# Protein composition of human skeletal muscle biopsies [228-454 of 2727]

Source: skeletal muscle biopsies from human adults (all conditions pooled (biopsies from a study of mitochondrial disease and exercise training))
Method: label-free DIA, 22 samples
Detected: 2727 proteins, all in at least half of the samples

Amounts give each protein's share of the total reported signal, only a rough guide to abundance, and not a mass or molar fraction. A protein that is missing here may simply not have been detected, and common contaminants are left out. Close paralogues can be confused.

| gene name | protein | share (%) |
| --- | --- | --- |
| PLEC | Plectin | 0.033 |
| HSP90AB1 | Heat shock protein HSP 90-beta | 0.033 |
| ECHS1 | Enoyl-CoA hydratase, mitochondrial | 0.033 |
| CALM1/CALM2/CALM3 | Calmodulin-1 | 0.033 |
| LMCD1 | LIM and cysteine-rich domains protein 1 | 0.032 |
| PLIN4 | Perilipin-4 | 0.032 |
| MACROD1 | ADP-ribose glycohydrolase MACROD1 | 0.032 |
| IMMT | MICOS complex subunit MIC60 | 0.032 |
| PRDX5 | Peroxiredoxin-5, mitochondrial | 0.032 |
| GPD1L | Glycerol-3-phosphate dehydrogenase 1-like protein | 0.032 |
| ETFA | Electron transfer flavoprotein subunit alpha, mitochondrial | 0.032 |
| NRAP | Nebulin-related-anchoring protein | 0.032 |
| FH | Fumarate hydratase, mitochondrial | 0.031 |
| SPEG | Striated muscle preferentially expressed protein kinase | 0.031 |
| NDUFB10 | NADH dehydrogenase [ubiquinone] 1 beta subcomplex subunit 10 | 0.031 |
| SUCLA2 | Isoform of Q9P2R7, Succinate--CoA ligase | 0.031 |
| VIM | Vimentin | 0.031 |
| IGHG2 | Immunoglobulin heavy constant gamma 2 | 0.03 |
| H2AC11/H2AC6/H2AC12/… | Histone H2A type 1 | 0.03 |
| PHPT1 | 14 kDa phosphohistidine phosphatase | 0.03 |
| ACTC1 | Isoform of P68032, Actin alpha cardiac muscle 1 | 0.03 |
| ETFB | Electron transfer flavoprotein subunit beta | 0.03 |
| CAPZB | F-actin-capping protein subunit beta | 0.03 |
| NDUFS1 | NADH-ubiquinone oxidoreductase 75 kDa subunit, mitochondrial | 0.03 |
| CHCHD3 | MICOS complex subunit MIC19 | 0.03 |
| CD59 | CD59 glycoprotein | 0.029 |
| HSPD1 | 60 kDa heat shock protein, mitochondrial | 0.029 |
| ADSS1 | Adenylosuccinate synthetase isozyme 1 | 0.029 |
| HSPA9 | Stress-70 protein, mitochondrial | 0.029 |
| FTH1 | Ferritin heavy chain | 0.029 |
| GSTM3 | Glutathione S-transferase Mu 3 | 0.028 |
| GLO1 | Lactoylglutathione lyase | 0.028 |
| FKBP1A | Peptidyl-prolyl cis-trans isomerase FKBP1A | 0.028 |
| NDUFA5 | NADH dehydrogenase [ubiquinone] 1 alpha subcomplex subunit 5 | 0.028 |
| OGDH | Isoform of Q02218, 2-oxoglutarate dehydrogenase complex component E1 | 0.027 |
| IGLL5 | Immunoglobulin lambda-like polypeptide 5 | 0.027 |
| NDUFS6 | NADH dehydrogenase [ubiquinone] iron-sulfur protein 6, mitochondrial | 0.027 |
| NDUFC2 | NADH dehydrogenase [ubiquinone] 1 subunit C2 | 0.027 |
| AK3 | GTP:AMP phosphotransferase AK3, mitochondrial | 0.027 |
| EIF5A | Eukaryotic translation initiation factor 5A-1 | 0.027 |
| OBSCN | Obscurin | 0.026 |
| TALDO1 | Transaldolase | 0.026 |
| PDLIM7 | PDZ and LIM domain protein 7 | 0.026 |
| NDUFV1 | NADH dehydrogenase [ubiquinone] flavoprotein 1, mitochondrial | 0.026 |
| TCAP | Telethonin | 0.026 |
| SDHB | Succinate dehydrogenase [ubiquinone] iron-sulfur subunit, mitochondrial | 0.026 |
| MT-ATP6 | ATP synthase F(0) complex subunit a | 0.026 |
| ECI1 | Enoyl-CoA delta isomerase 1, mitochondrial | 0.026 |
| WARS1 | Tryptophan--tRNA ligase, cytoplasmic | 0.025 |
| NDUFS3 | NADH dehydrogenase [ubiquinone] iron-sulfur protein 3, mitochondrial | 0.025 |
| SUCLG1 | Succinate--CoA ligase [ADP/GDP-forming] subunit alpha, mitochondrial | 0.025 |
| NDUFB11 | NADH dehydrogenase [ubiquinone] 1 beta subcomplex subunit 11, mitochondrial | 0.025 |
| COL1A1 | Collagen alpha-1(I) chain | 0.025 |
| CAPZA1 | F-actin-capping protein subunit alpha-1 | 0.024 |
| BLVRB | Flavin reductase (NADPH) | 0.024 |
| SLC25A12 | Electrogenic aspartate/glutamate antiporter SLC25A12, mitochondrial | 0.024 |
| ATP5MJ | ATP synthase F(0) complex subunit j, mitochondrial | 0.024 |
| SYNM | Synemin | 0.024 |
| ESD | S-formylglutathione hydrolase | 0.024 |
| COX7B | Cytochrome c oxidase subunit 7B, mitochondrial | 0.024 |
| TUBB | Tubulin beta chain | 0.023 |
| NDUFS4 | NADH dehydrogenase [ubiquinone] iron-sulfur protein 4, mitochondrial | 0.023 |
| MGST3 | Glutathione S-transferase 3, mitochondrial | 0.023 |
| IGLC2/IGLC3 | Immunoglobulin lambda constant 2 | 0.023 |
| SH3BGR | SH3 domain-binding glutamic acid-rich protein | 0.023 |
| SDHA | Succinate dehydrogenase [ubiquinone] flavoprotein subunit, mitochondrial | 0.023 |
| C1QBP | Complement component 1 Q subcomponent-binding protein, mitochondrial | 0.023 |
| NDUFA10 | NADH dehydrogenase [ubiquinone] 1 alpha subcomplex subunit 10, mitochondrial | 0.023 |
| NDUFB6 | NADH dehydrogenase [ubiquinone] 1 beta subcomplex subunit 6 | 0.023 |
| SLC25A11 | Mitochondrial 2-oxoglutarate/malate carrier protein | 0.023 |
| ACAA2 | 3-ketoacyl-CoA thiolase, mitochondrial | 0.023 |
| NDUFA2 | NADH dehydrogenase [ubiquinone] 1 alpha subcomplex subunit 2 | 0.023 |
| GSTO1 | Glutathione S-transferase omega-1 | 0.023 |
| PRKAR2A | cAMP-dependent protein kinase type II-alpha regulatory subunit | 0.023 |
| NDUFA13 | NADH dehydrogenase [ubiquinone] 1 alpha subcomplex subunit 13 | 0.023 |
| CISD1 | CDGSH iron-sulfur domain-containing protein 1 | 0.022 |
| PHB1 | Prohibitin 1 | 0.022 |
| HSPE1-MOB4 | HSPE1-MOB4 readthrough, 10 kDa heat shock protein, mitochondrial | 0.022 |
| NDUFAB1 | Acyl carrier protein, mitochondrial | 0.021 |
| HSDL2 | Hydroxysteroid dehydrogenase-like protein 2 | 0.021 |
| NPEPPS | Puromycin-sensitive aminopeptidase | 0.021 |
| ORM1 | Alpha-1-acid glycoprotein 1 | 0.021 |
| NDUFB4 | NADH dehydrogenase [ubiquinone] 1 beta subcomplex subunit 4 | 0.021 |
| ALDH1A1 | Aldehyde dehydrogenase 1A1 | 0.021 |
| BANF1 | Barrier-to-autointegration factor | 0.021 |
| XIRP1 | Xin actin-binding repeat-containing protein 1 | 0.021 |
| IDH3A | Isocitrate dehydrogenase [NAD] subunit alpha, mitochondrial | 0.021 |
| NDUFA9 | NADH dehydrogenase [ubiquinone] 1 alpha subcomplex subunit 9, mitochondrial | 0.021 |
| NDUFA7 | NADH dehydrogenase [ubiquinone] 1 alpha subcomplex subunit 7 | 0.021 |
| FKBP3 | Peptidyl-prolyl cis-trans isomerase FKBP3 | 0.02 |
| GLRX | Glutaredoxin-1 | 0.02 |
| EEF2 | Elongation factor 2 | 0.02 |
| ACOT1 | Acyl-coenzyme A thioesterase 1 | 0.02 |
| FUNDC2 | FUN14 domain-containing protein 2 | 0.02 |
| PRKACA | cAMP-dependent protein kinase catalytic subunit alpha | 0.02 |
| COL1A2 | Collagen alpha-2(I) chain | 0.02 |
| SYNPO2L | Synaptopodin 2-like protein | 0.02 |
| SERPINA4 | Kallistatin | 0.02 |
| LAMC1 | Laminin subunit gamma-1 | 0.02 |
| PDHX | Pyruvate dehydrogenase protein X component, mitochondrial | 0.02 |
| SNTA1 | Alpha-1-syntrophin | 0.019 |
| HAGH | Hydroxyacylglutathione hydrolase, mitochondrial | 0.019 |
| MAOB | Amine oxidase [flavin-containing] B | 0.019 |
| AKR7A2 | Aflatoxin B1 aldehyde reductase member 2 | 0.019 |
| PCMT1 | Protein-L-isoaspartate(D-aspartate) O-methyltransferase | 0.019 |
| PIGT | GPI-anchor transamidase component PIGT | 0.019 |
| BLVRA | Biliverdin reductase A | 0.019 |
| NDUFA8 | NADH dehydrogenase [ubiquinone] 1 alpha subcomplex subunit 8 | 0.019 |
| KLHL40 | Kelch-like protein 40 | 0.019 |
| TRDN | Triadin | 0.019 |
| CAV1 | Caveolin-1 | 0.019 |
| IDI2 | Isopentenyl-diphosphate delta-isomerase 2 | 0.019 |
| H1-0 | Histone H1.0 | 0.018 |
| NDUFS5 | NADH dehydrogenase [ubiquinone] iron-sulfur protein 5 | 0.018 |
| ATP5F1E/ATP5F1EP2 | ATP synthase F(1) complex subunit epsilon, mitochondrial | 0.018 |
| COL6A1 | Collagen alpha-1(VI) chain | 0.018 |
| IGHA1 | Immunoglobulin heavy constant alpha 1 | 0.018 |
| ACADM | Isoform of P11310, Medium-chain specific acyl-CoA dehydrogenase, mitochondrial | 0.018 |
| PHB2 | Prohibitin-2 | 0.018 |
| XPO1 | Exportin-1 | 0.018 |
| MIF | Macrophage migration inhibitory factor | 0.018 |
| NDUFB3 | NADH dehydrogenase [ubiquinone] 1 beta subcomplex subunit 3 | 0.018 |
| APOA2 | Apolipoprotein A-II | 0.018 |
| CAVIN1 | Caveolae-associated protein 1 | 0.018 |
| COQ8A | Atypical kinase COQ8A, mitochondrial | 0.018 |
| VAPA | Vesicle-associated membrane protein-associated protein A | 0.017 |
| GYS1 | Glycogen [starch] synthase, muscle | 0.017 |
| ALDH1B1 | Aldehyde dehydrogenase X, mitochondrial | 0.017 |
| HPX | Hemopexin | 0.017 |
| LMNB2 | Lamin-B2 | 0.017 |
| ACTN1 | Alpha-actinin-1 | 0.017 |
| DMD | Dystrophin | 0.017 |
| HIBADH | 3-hydroxyisobutyrate dehydrogenase, mitochondrial | 0.017 |
| SERBP1 | SERPINE1 mRNA-binding protein 1 | 0.017 |
| MT-CO3 | Cytochrome c oxidase subunit 3 | 0.017 |
| ARL6IP5 | PRA1 family protein 3 | 0.017 |
| PRKAR1A | cAMP-dependent protein kinase type I-alpha regulatory subunit | 0.016 |
| SYPL2 | Synaptophysin-like protein 2 | 0.016 |
| NME1 | Nucleoside diphosphate kinase A | 0.016 |
| EIF4A2 | Eukaryotic initiation factor 4A-II | 0.016 |
| ALDH9A1 | 4-trimethylaminobutyraldehyde dehydrogenase | 0.016 |
| MYL5 | Myosin light chain 5 | 0.016 |
| WDR1 | WD repeat-containing protein 1 | 0.016 |
| PPP3CB | Serine/threonine-protein phosphatase 2B catalytic subunit beta isoform | 0.015 |
| NME2 | Nucleoside diphosphate kinase B | 0.015 |
| NDUFS8 | NADH dehydrogenase [ubiquinone] iron-sulfur protein 8, mitochondrial | 0.015 |
| RYR1 | Ryanodine receptor 1 | 0.015 |
| NCL | Nucleolin | 0.015 |
| NACA | Nascent polypeptide-associated complex subunit alpha, muscle-specific form | 0.015 |
| PREP | Prolyl endopeptidase | 0.015 |
| HMGB1 | High mobility group protein B1 | 0.015 |
| SYNPO | Synaptopodin | 0.015 |
| GDI1 | Rab GDP dissociation inhibitor alpha | 0.015 |
| AHNAK | Neuroblast differentiation-associated protein AHNAK | 0.015 |
| COX7A2 | Cytochrome c oxidase subunit 7A2, mitochondrial | 0.015 |
| NDUFB9 | NADH dehydrogenase [ubiquinone] 1 beta subcomplex subunit 9 | 0.015 |
| COL6A2 | Collagen alpha-2(VI) chain | 0.015 |
| CAP2 | Adenylyl cyclase-associated protein 2 | 0.015 |
| NDUFA6 | NADH dehydrogenase [ubiquinone] 1 alpha subcomplex subunit 6 | 0.015 |
| UNC45B | Protein unc-45 homolog B | 0.015 |
| COL6A3 | Collagen alpha-3(VI) chain | 0.015 |
| FAM162A | Protein FAM162A | 0.015 |
| HRC | Sarcoplasmic reticulum histidine-rich calcium-binding protein | 0.015 |
| S100A6 | Protein S100-A6 | 0.015 |
| KPNA4 | Importin subunit alpha-3 | 0.015 |
| HHATL | Protein-cysteine N-palmitoyltransferase HHAT-like protein | 0.015 |
| PGK2 | Phosphoglycerate kinase 2 | 0.014 |
| GSTZ1 | Maleylacetoacetate isomerase | 0.014 |
| TUBB2A | Tubulin beta-2A chain | 0.014 |
| ANXA7 | Annexin A7 | 0.014 |
| NPEPL1 | Probable aminopeptidase NPEPL1 | 0.014 |
| ST13 | Hsc70-interacting protein | 0.014 |
| VAPB | Vesicle-associated membrane protein-associated protein B/C | 0.014 |
| DDB1 | DNA damage-binding protein 1 | 0.014 |
| ADPRHL1 | Isoform of Q8NDY3, ADP-ribosylhydrolase like 1 | 0.014 |
| AIFM1 | Apoptosis-inducing factor 1, mitochondrial | 0.014 |
| UBE2N | Ubiquitin-conjugating enzyme E2 N | 0.014 |
| PALLD | Palladin | 0.014 |
| RAD23B | UV excision repair protein RAD23 homolog B | 0.014 |
| NDUFS2 | NADH dehydrogenase [ubiquinone] iron-sulfur protein 2, mitochondrial | 0.014 |
| CYB5R3 | NADH-cytochrome b5 reductase 3 | 0.014 |
| ACTN4 | Alpha-actinin-4 | 0.014 |
| FABP4 | Fatty acid-binding protein, adipocyte | 0.014 |
| YBX3 | Y-box-binding protein 3 | 0.014 |
| ANXA11 | Annexin A11 | 0.014 |
| VCP | Transitional endoplasmic reticulum ATPase | 0.014 |
| ENO2 | Gamma-enolase | 0.014 |
| EPRS1 | Bifunctional glutamate/proline--tRNA ligase | 0.014 |
| ALDH4A1 | Delta-1-pyrroline-5-carboxylate dehydrogenase, mitochondrial | 0.013 |
| SELENBP1 | Methanethiol oxidase | 0.013 |
| CACNA2D1 | Voltage-dependent calcium channel subunit alpha-2/delta-1 | 0.013 |
| SUN1 | SUN domain-containing protein 1 | 0.013 |
| RPS19 | Small ribosomal subunit protein eS19 | 0.013 |
| NDUFB7 | NADH dehydrogenase [ubiquinone] 1 beta subcomplex subunit 7 | 0.013 |
| NDUFB1 | NADH dehydrogenase [ubiquinone] 1 beta subcomplex subunit 1 | 0.013 |
| RNH1 | Ribonuclease inhibitor | 0.013 |
| TMSB4X | Thymosin beta-4 | 0.013 |
| HSPB2 | Heat shock protein beta-2 | 0.013 |
| HSPA5 | Endoplasmic reticulum chaperone BiP | 0.013 |
| RPLP2 | Large ribosomal subunit protein P2 | 0.013 |
| TMEM109 | Voltage-gated monoatomic cation channel TMEM109 | 0.013 |
| NDUFA11 | NADH dehydrogenase [ubiquinone] 1 alpha subcomplex subunit 11 | 0.013 |
| ANXA5 | Annexin A5 | 0.013 |
| GRHPR | Glyoxylate reductase/hydroxypyruvate reductase | 0.013 |
| HNRNPA2B1 | Heterogeneous nuclear ribonucleoproteins A2/B1 | 0.013 |
| PFN2 | Profilin-2 | 0.013 |
| TPT1 | Translationally-controlled tumor protein | 0.013 |
| SLMAP | Sarcolemmal membrane-associated protein | 0.013 |
| LYPLA1 | Acyl-protein thioesterase 1 | 0.013 |
| RAN | GTP-binding nuclear protein Ran | 0.012 |
| QDPR | Dihydropteridine reductase | 0.012 |
| CAT | Catalase | 0.012 |
| P4HB | Protein disulfide-isomerase | 0.012 |
| JPH1 | Junctophilin-1 | 0.012 |
| IDH3B | Isocitrate dehydrogenase [NAD] subunit beta, mitochondrial | 0.012 |
| TMOD1 | Tropomodulin-1 | 0.012 |
| HSPG2 | Basement membrane-specific heparan sulfate proteoglycan core protein | 0.012 |
| GSN | Gelsolin | 0.012 |
| RAB10 | Ras-related protein Rab-10 | 0.012 |
| PCBP1 | Poly(rC)-binding protein 1 | 0.012 |
| EEF1D | Elongation factor 1-delta | 0.012 |
| NUTF2 | Nuclear transport factor 2 | 0.012 |
| COL3A1 | Collagen alpha-1(III) chain | 0.012 |
| LRRC20 | Leucine-rich repeat-containing protein 20 | 0.012 |
| DUSP3 | Dual specificity protein phosphatase 3 | 0.011 |
| ALDH2 | Aldehyde dehydrogenase, mitochondrial | 0.011 |
| PPP2R1A | Serine/threonine-protein phosphatase 2A 65 kDa regulatory subunit A alpha isoform | 0.011 |